Title: yciT Uncharacterized HTH-type transcriptional regulator YciT, Escherichia coli

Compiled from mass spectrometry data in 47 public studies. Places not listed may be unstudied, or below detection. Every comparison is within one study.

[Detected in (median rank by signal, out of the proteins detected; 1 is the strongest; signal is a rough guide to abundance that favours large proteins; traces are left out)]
* cultured cells (Escherichia coli with Piromyces finnis) [no. 780 of 1600 (1 study)]
* cultured cells (Escherichia coli with Escherichia virus T7) [no. 1100 of 2700 (1 study)]
* cultured cells [no. 970 of 1900 (42 studies, middle half 810 to 1100)]
* cultured cells (Escherichia coli with Escherichia phage hildybeyeler) [no. 1500 of 2400 (1 study)]
* biofilm [no. 1700 of 2400 (1 study)]

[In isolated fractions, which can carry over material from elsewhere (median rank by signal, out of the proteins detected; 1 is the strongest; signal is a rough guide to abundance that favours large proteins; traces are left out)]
* cultured cells, soluble fraction [no. 560 of 2100 (1 study)]
* cultured cells, insoluble fraction [no. 590 of 2200 (1 study)]

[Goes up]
* norvaline added vs no addition, editing-deficient IleRS — Escherichia coli K-12 cells — 1.7-fold (n=4)
* periplasmic hGH production (DsbA signal peptide) vs empty vector — Escherichia coli W3110 Δrha cells carrying a rhamnose-inducible expression vector, grown in LB — 2.2-fold (n=3)
* periplasmic hGH production (OmpA signal peptide) vs empty vector — Escherichia coli W3110 Δrha cells carrying a rhamnose-inducible expression vector, grown in LB — 2.6-fold (n=3)
* periplasmic hGH production (PhoA signal peptide) vs empty vector — Escherichia coli W3110 Δrha cells carrying a rhamnose-inducible expression vector, grown in LB — 2.2-fold (n=3)
* hfq deletion vs wild type — Escherichia coli K-12 MG1655 cells grown in Gutnick minimal medium and nitrogen-starved for 24 h — 5.1-fold (n=3)
* mnmA deletion vs wild type — Escherichia coli BW25113 cells grown anaerobically in LB with nitrate — 1.8-fold (n=3)
* evolved K4Me2 vs K4e parental strain — engineered formatotrophic Escherichia coli K4 strains — 1.9-fold (n=3)
* Resc4 expression vs natural metC expression — soluble fraction of E. coli delta metC cells grown in minimal medium to stationary phase — 1.6-fold (n=3)

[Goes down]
* aerobic vs anaerobic growth, wild type — Escherichia coli K-12 MG1655 cells grown in MOPS glucose minimal medium — 1.6-fold (n=3)
* early stationary phase vs exponential phase — Escherichia coli K-12 DH5α cells grown in M9LB medium — 1.3-fold (n=3)
* 5x rnpA49 amplification vs rnpA49 parent, both at 30 C — Escherichia coli K-12 MG1655 cultures — 1.7-fold (n=2)
* 5x rnpA49 amplification vs rnpA49 parent, both at 40 C — Escherichia coli K-12 MG1655 cultures — 1.4-fold (n=2)
* tolC ybjP double deletion vs wild type, exponential phase — Escherichia coli BW25113 cells grown in Mueller Hinton broth, exponential phase — 1.8-fold (n=3)
* tolC ybjP double deletion vs wild type, stationary phase — Escherichia coli BW25113 cells grown in Mueller Hinton broth, stationary phase — 2.2-fold (n=3)

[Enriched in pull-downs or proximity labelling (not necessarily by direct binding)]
* Resc4 pull-down vs column without bait — soluble lysate of Escherichia coli on Ni-NTA columns — quantified only in Resc4 bait (n=2)